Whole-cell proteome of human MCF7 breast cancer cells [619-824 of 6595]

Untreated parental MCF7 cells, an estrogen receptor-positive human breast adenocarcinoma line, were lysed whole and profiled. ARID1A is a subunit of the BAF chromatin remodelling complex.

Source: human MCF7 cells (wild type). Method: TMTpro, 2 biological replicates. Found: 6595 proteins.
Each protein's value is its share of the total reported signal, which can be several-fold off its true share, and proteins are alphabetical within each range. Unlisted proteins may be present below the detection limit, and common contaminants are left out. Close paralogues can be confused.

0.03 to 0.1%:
ATP-binding cassette sub-family F member 1 (ABCF1); 3-ketoacyl-CoA thiolase, peroxisomal (ACAA1); Acyl-CoA synthetase short-chain family member 3, mitochondrial (ACSS3); Alpha-actinin-1 (ACTN1); Alcohol dehydrogenase class-3 (ADH5); Afadin (AFDN); Adenylate kinase 4, mitochondrial (AK4); Succinate-semialdehyde dehydrogenase, mitochondrial (ALDH5A1); Acidic leucine-rich nuclear phosphoprotein 32 family member E (ANP32E); Annexin A4 (ANXA4); AP-1 complex subunit mu-2 (AP1M2).
AP-2 complex subunit alpha-1 (AP2A1); AP-3 complex subunit delta-1 (AP3D1); Adipocyte plasma membrane-associated protein (APMAP); Brefeldin A-inhibited guanine nucleotide-exchange protein 1 (ARFGEF1); Rho GTPase-activating protein 35 (ARHGAP35); Activating signal cointegrator 1 complex subunit 3 (ASCC3); Asparagine synthetase [glutamine-hydrolyzing] (ASNS); Argininosuccinate synthase (ASS1); ATPase family AAA domain-containing protein 2 (ATAD2); V-type proton ATPase subunit C 1 (ATP6V1C1); Large proline-rich protein BAG6 (BAG6).
Brain acid soluble protein 1 (BASP1); Bcl-2-associated transcription factor 1 (BCLAF1); Flavin reductase (NADPH) (BLVRB); Nucleosome-remodeling factor subunit BPTF (BPTF); Calmodulin-3 (CALM3); Adenylyl cyclase-associated protein 2 (CAP2); Caprin-1 (CAPRIN1); Cysteine--tRNA ligase, cytoplasmic (CARS1); Catalase (CAT); Carbonyl reductase [NADPH] 1 (CBR1); CD9 antigen (CD9).
Hsp90 co-chaperone Cdc37 (CDC37); Serine/threonine-protein kinase MRCK beta (CDC42BPB); Cadherin-1 (CDH1); CDK5 regulatory subunit-associated protein 3 (CDK5RAP3); CCAAT/enhancer-binding protein zeta (CEBPZ); Cytoskeleton-associated protein 4 (CKAP4); Conserved oligomeric Golgi complex subunit 4 (COG4); Cytochrome c oxidase subunit 5B, mitochondrial (COX5B); Carnitine O-palmitoyltransferase 1, liver isoform (CPT1A); Small ribosomal subunit protein mS29 (DAP3); Aspartate--tRNA ligase, cytoplasmic (DARS1).
Aspartate--tRNA ligase, mitochondrial (DARS2); Probable ATP-dependent RNA helicase DDX17 (DDX17); ATP-dependent RNA helicase DDX18 (DDX18); ATP-dependent RNA helicase DDX42 (DDX42); Probable ATP-dependent RNA helicase DDX6 (DDX6); ATP-dependent RNA helicase DHX29 (DHX29); Dihydrolipoyllysine-residue acetyltransferase component of pyruvate dehydrogenase complex, mitochondrial (DLAT); Dihydrolipoyllysine-residue succinyltransferase component of 2-oxoglutarate dehydrogenase complex, mitochondrial (DLST); Dynein axonemal assembly factor 5 (DNAAF5); Dynamin-1-like protein (DNM1L); Dynamin-2 (DNM2).
Cytoplasmic dynein 1 light intermediate chain 1 (DYNC1LI1); Elongation factor 1-alpha 2 (EEF1A2); Translation initiation factor eIF2B subunit alpha (EIF2B1); Eukaryotic translation initiation factor 3 subunit L (EIF3L); Eukaryotic initiation factor 4A-I (EIF4A1); Eukaryotic translation initiation factor 4 gamma 1 (EIF4G1); ER membrane protein complex subunit 1 (EMC1); Epithelial cell adhesion molecule (EPCAM); S-formylglutathione hydrolase (ESD); Exocyst complex component 5 (EXOC5); Exocyst complex component 7 (EXOC7).
rRNA 2'-O-methyltransferase fibrillarin (FBL); Flotillin-2 (FLOT2); Cyclin-G-associated kinase (GAK); GTPase-activating protein and VPS9 domain-containing protein 1 (GAPVD1); ATPase GET3 (GET3); Glutamine synthetase (GLUL); Histidine--tRNA ligase, cytoplasmic (HARS1); Histone acetyltransferase type B catalytic subunit (HAT1); Beta-hexosaminidase subunit beta (HEXB); Huntingtin-interacting protein 1-related protein (HIP1R); Hexokinase-2 (HK2).
Signal peptide peptidase (HM13); High mobility group protein B1 (HMGB1); Heterogeneous nuclear ribonucleoprotein D0 (HNRNPD); Heterogeneous nuclear ribonucleoprotein H3 (HNRNPH3); Heterogeneous nuclear ribonucleoprotein U-like protein 1 (HNRNPUL1); Heat shock 70 kDa protein 4L (HSPA4L); 17S U2 SnRNP complex component HTATSF1 (HTATSF1); Immunoglobulin superfamily member 3 (IGSF3); Integrator complex subunit 3 (INTS3); Isochorismatase domain-containing protein 1 (ISOC1); Far upstream element-binding protein 2 (KHSRP).
Importin subunit alpha-1 (KPNA2); LINE-1 retrotransposable element ORF1 protein (L1RE1); LIM domain and actin-binding protein 1 (LIMA1); LLGL scribble cell polarity complex component 2 (LLGL2); LIM and cysteine-rich domains protein 1 (LMCD1); Lamin-B2 (LMNB2); Alpha-2-macroglobulin receptor-associated protein (LRPAP1); Leucine-rich repeat-containing protein 47 (LRRC47); Mediator of DNA damage checkpoint protein 1 (MDC1); Protein MON2 homolog (MON2); Small ribosomal subunit protein uS5m (MRPS5).
RNA-binding protein Musashi homolog 2 (MSI2); Mevalonate kinase (MVK); Myelin expression factor 2 (MYEF2); Unconventional myosin-Id (MYO1D); N-alpha-acetyltransferase 15, NatA auxiliary subunit (NAA15); N-acetyl-D-glucosamine kinase (NAGK); N-acetylneuraminate-9-phosphate synthase (NANS); Nuclear autoantigenic sperm protein (NASP); Condensin complex subunit 3 (NCAPG); Negative elongation factor B (NELFB); Neurolysin, mitochondrial (NLN).
60S ribosomal export protein NMD3 (NMD3); Nucleolar and coiled-body phosphoprotein 1 (NOLC1); 28S rRNA (cytosine(4447)-C(5))-methyltransferase (NOP2); Nucleolar protein 56 (NOP56); Nucleolar protein 9 (NOP9); Probable aminopeptidase NPEPL1 (NPEPL1); Nucleobindin-2 (NUCB2); Nuclear migration protein nudC (NUDC); Nuclear RNA export factor 1 (NXF1); Dynamin-like GTPase OPA1, mitochondrial (OPA1); Oxysterol-binding protein-related protein 8 (OSBPL8).
Prenylcysteine oxidase 1 (PCYOX1); Phosphopentomutase (PGM2); Phosphatidylinositol 4-phosphate 3-kinase C2 domain-containing subunit alpha (PIK3C2A); NADPH--cytochrome P450 reductase (POR); Serine/threonine-protein phosphatase 6 regulatory subunit 3 (PPP6R3); cAMP-dependent protein kinase type I-alpha regulatory subunit (PRKAR1A); Protein arginine N-methyltransferase 5 (PRMT5); Serine/threonine-protein kinase PRP4 homolog (PRP4K); U4/U6 small nuclear ribonucleoprotein Prp3 (PRPF3); U4/U6 small nuclear ribonucleoprotein Prp31 (PRPF31); Pre-mRNA-processing factor 40 homolog A (PRPF40A).
Proteasome subunit beta type-5 (PSMB5); 26S proteasome regulatory subunit 6B (PSMC4); 26S proteasome regulatory subunit 10B (PSMC6); 26S proteasome non-ATPase regulatory subunit 6 (PSMD6); Proteasome activator complex subunit 2 (PSME2); Paraspeckle component 1 (PSPC1); Prostaglandin E synthase 2 (PTGES2); Prostaglandin E synthase 3 (PTGES3); Tyrosine-protein phosphatase non-receptor type 6 (PTPN6); Rab3 GTPase-activating protein non-catalytic subunit (RAB3GAP2); UV excision repair protein RAD23 homolog B (RAD23B).
RNA-binding protein 25 (RBM25); RNA-binding protein 28 (RBM28); RNA-binding protein 39 (RBM39); 2-iminobutanoate/2-iminopropanoate deaminase (RIDA); Large ribosomal subunit protein uL16 (RPL10); Large ribosomal subunit protein uL11 (RPL12); Large ribosomal subunit protein eL24 (RPL24); Large ribosomal subunit protein eL6 (RPL6); Regulation of nuclear pre-mRNA domain-containing protein 2 (RPRD2); Small ribosomal subunit protein uS17 (RPS11); Small ribosomal subunit protein uS7 (RPS5).
Remodeling and spacing factor 1 (RSF1); RNA transcription, translation and transport factor protein (RTRAF); Protein S100-A11 (S100A11); Protein S100-A16 (S100A16); Sorting and assembly machinery component 50 homolog (SAMM50); Vesicle-trafficking protein SEC22b (SEC22B); Protein transport protein Sec23B (SEC23B); Protein transport protein Sec24C (SEC24C); Serpin H1 (SERPINH1); Splicing factor 3A subunit 3 (SF3A3); Solute carrier family 12 member 2 (SLC12A2).
Neutral amino acid transporter B(0) (SLC1A5); Electrogenic aspartate/glutamate antiporter SLC25A13, mitochondrial (SLC25A13); SWI/SNF complex subunit SMARCC2 (SMARCC2); Sorting nexin-6 (SNX6); Protein SON (SON); Serine/arginine repetitive matrix protein 2 (SRRM2); Serrate RNA effector molecule homolog (SRRT); Double-stranded RNA-binding protein Staufen homolog 1 (STAU1); Serine-threonine kinase receptor-associated protein (STRAP); Activated RNA polymerase II transcriptional coactivator p15 (SUB1); Succinate--CoA ligase [ADP-forming] subunit beta, mitochondrial (SUCLA2).
SURP and G-patch domain-containing protein 2 (SUGP2); Transcription elongation factor SPT5 (SUPT5H); Transcription elongation factor SPT6 (SUPT6H); TAR DNA-binding protein 43 (TARDBP); THO complex subunit 1 (THOC1); Tropomodulin-3 (TMOD3); 182 kDa tankyrase-1-binding protein (TNKS1BP1); Transportin-1 (TNPO1); Torsin-1A-interacting protein 1 (TOR1AIP1); Translationally-controlled tumor protein (TPT1); Splicing factor U2AF 65 kDa subunit (U2AF2).
Ubiquitin-associated protein 2-like (UBAP2L); (E3-independent) E2 ubiquitin-conjugating enzyme (UBE2O); Ubiquitin conjugation factor E4 A (UBE4A); Nucleolar transcription factor 1 (UBTF); Ubiquitin carboxyl-terminal hydrolase isozyme L5 (UCHL5); Cytochrome b-c1 complex subunit 2, mitochondrial (UQCRC2); General vesicular transport factor p115 (USO1); Vesicle-associated membrane protein-associated protein A (VAPA); Prefoldin subunit 3 (VBP1); Non-selective voltage-gated ion channel VDAC3 (VDAC3); Vacuolar protein sorting-associated protein 33B (VPS33B).
Vacuolar protein sorting-associated protein 45 (VPS45); Wings apart-like protein homolog (WAPL); WASH complex subunit 5 (WASHC5); WD repeat-containing protein 44 (WDR44); Wolframin (WFS1); ATP-dependent zinc metalloprotease YME1L1 (YME1L1); 14-3-3 protein beta/alpha (YWHAB); Zinc finger ZZ-type and EF-hand domain-containing protein 1 (ZZEF1).